== Receptor-type tyrosine-protein phosphatase beta (PTPRB), Homo sapiens ==

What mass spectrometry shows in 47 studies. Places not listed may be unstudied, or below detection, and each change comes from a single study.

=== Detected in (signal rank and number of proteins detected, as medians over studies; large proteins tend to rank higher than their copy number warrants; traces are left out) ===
  endothelial cells | no. 280 of 4300 (1 study)
  dermal microvascular endothelial cells | no. 530 of 6500 (1 study)
  blood outgrowth endothelial cells | no. 1200 of 8300 (1 study)
  cardiac endothelial cells | no. 1400 of 8400 (1 study)
  aortic endothelial cells | no. 1200 of 6100 (2 studies, 660 to 1800)
  liver sinusoidal endothelial cells | no. 1400 of 6800 (1 study)
  liver endothelial cells | no. 1600 of 8400 (1 study)
  lung endothelial cells | no. 1700 of 8500 (1 study)
  dermal lymphatic endothelial cells | no. 1300 of 4600 (1 study)
  umbilical vein endothelial cells | no. 1500 of 5900 (3 studies, 1400 to 2000)
  kidney endothelial cells | no. 1800 of 8500 (1 study)
  brain endothelial cells | no. 1900 of 8500 (1 study)
  HUVEC | no. 1800 of 6300 (6 studies, 680 to 4100)
  hTERT RPE-1 cells | no. 2000 of 7100 (1 study)
  ARPE-19 cells | no. 2300 of 8300 (1 study)
  endothelial colony forming cells | no. 2500 of 8300 (1 study)
  Burkitt lymphoma tumor | no. 2300 of 4900 (1 study)
  EA.hy926 cells | no. 2900 of 7900 (2 studies, 2200 to 3700)
  internal thoracic artery endothelial cells | no. 1900 of 3000 (1 study)
  coronary artery endothelial cells | no. 2300 of 4800 (2 studies, 2200 to 2500)
  choroid plexus organoids | no. 2700 of 6300 (1 study)
  brain microvascular endothelial cells | no. 3000 of 6500 (2 studies, 910 to 5000)
  placental villi | no. 2100 of 3200 (1 study)
  skull bone marrow | no. 2600 of 4300 (1 study)
  placental villi (Homo sapiens with Zika virus) | no. 2200 of 3200 (1 study)
  pelvis | no. 2900 of 5400 (1 study)
  PNT1A cells | no. 2900 of 5300 (1 study)
  iPSC-derived endothelial cells | no. 3300 of 6700 (1 study)
  placenta barrier model | no. 3400 of 7000 (1 study)
  pelvis bone marrow | no. 3200 of 5500 (1 study)
  vertebra | no. 3300 of 5700 (1 study)
  skeletal muscle | no. 3100 of 5100 (1 study)
  22Rv1 cells | no. 3500 of 6000 (2 studies, 2500 to 4500)
  skull | no. 3600 of 5100 (1 study)
  cultured cancer cells | no. 5500 of 8300 (1 study)

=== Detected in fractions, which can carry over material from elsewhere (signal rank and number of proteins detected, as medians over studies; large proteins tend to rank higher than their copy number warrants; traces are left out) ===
  HaCaT cells, cell surface | no. 120 of 1100 (1 study)
  HF-TERT fibroblasts, cell surface (Homo sapiens with human cytomegalovirus) | no. 330 of 1700 (1 study)
  HUVEC, culture medium | no. 630 of 3100 (1 study)
  blood plasma, depleted of abundant proteins | no. 510 of 2000 (2 studies, 130 to 890)

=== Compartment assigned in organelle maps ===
  plasma membrane | SGBS preadipocytes

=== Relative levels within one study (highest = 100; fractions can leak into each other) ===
  HBMEC/ciB cells plasma membrane 100, HBMEC/ciB cells crude membranes 73, hCMEC/D3 cells crude membranes 31, hCMEC/D3 cells plasma membrane 17
  liver sinusoidal endothelial cells 100, Kupffer cells 15, hepatic stellate cells 2

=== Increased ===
  human 22Rv1 prostate cancer cells vs human RWPE-1 benign prostate epithelial cells; 22Rv1 prostate cancer cells vs benign RWPE-1 cells, both in MEM: quantified only in 22Rv1 (n=3)
  primary human coronary artery endothelial cells cultured for 7 days; 1% O2 vs 20% O2 for 7 days: 3.4-fold (n=5)
  human PaTu-8902 pancreatic cancer cells; 500 nM brequinar (7 days) vs DMSO: 1.8-fold (n=3)
  human RPE1 cells arrested in G1 with palbociclib; enlarged cells vs contact-inhibited cells, both in palbociclib for 6 days: 1.6-fold (n=3)
  human SH-SY5Y neuroblastoma cells; differentiation for 10 days vs undifferentiated, wild type: quantified only in WT differentiated 10 (n=3)
  PMA-differentiated human THP-1 macrophages; MVA infection (12 h) vs mock-infected (12 h): 1.8-fold (n=2)
  PMA-differentiated human THP-1 macrophages; MVA infection with cytosine arabinoside (12 h) vs mock-infected (12 h): 1.6-fold (n=2)
  human U251 glioblastoma cells; 1 µM L41 (72 h) vs untreated: 1.9-fold (n=3)
  human U251 glioblastoma cells; 10 µM L41 (72 h) vs untreated: 1.6-fold (n=3)

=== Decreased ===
  differentiated polarized monolayers of human ARPE-19 cells; LPS (24 h) vs untreated: 1.9-fold (n=3)
  human CHLA-25 Ewing sarcoma cells with doxycycline-inducible EWSR1-ERG shRNA; doxycycline-induced EWSR1-ERG knockdown vs untreated: 1.6-fold (n=3)
  human PaTu-8902 pancreatic cancer cells; 5 uM brequinar (7 days) vs DMSO: 1.5-fold (n=3)
  human SH-SY5Y neuroblastoma cells; retinoic acid in 10% FBS for 6 days vs undifferentiated: 2.2-fold (n=3)
  human SH-SY5Y neuroblastoma cells; retinoic acid in 3% FBS for 6 days vs undifferentiated: 2.3-fold (n=3)
  human SH-SY5Y neuroblastoma cells; retinoic acid then retinoic acid plus TPA in 3% FBS for 6 days vs undifferentiated: 1.7-fold (n=3)

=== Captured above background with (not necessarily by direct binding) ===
  streptavidin pull-downs of biotinylated proteins from CD9-knockout human A549 lung epithelial cells; CD9-TurboID vs cytosolic TurboID, 30 min biotin: quantified only in CD9 uninfected 30 min (n=3)
  streptavidin pull-downs of biotinylated proteins from CD9-knockout human A549 lung epithelial cells; CD9-TurboID vs cytosolic TurboID, 60 min biotin: quantified only in CD9 uninfected 60 min (n=3)
  streptavidin pull-downs of biotinylated proteins from CD9-knockout human A549 lung epithelial cells; CD9-TurboID vs cytosolic TurboID, 240 min biotin: quantified only in CD9 uninfected 240 min (n=3)

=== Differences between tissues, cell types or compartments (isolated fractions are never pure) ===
  Homo sapiens plasma membrane; HBMEC/ciB vs hCMEC/D3 plasma membrane: 5.2-fold higher (n=3)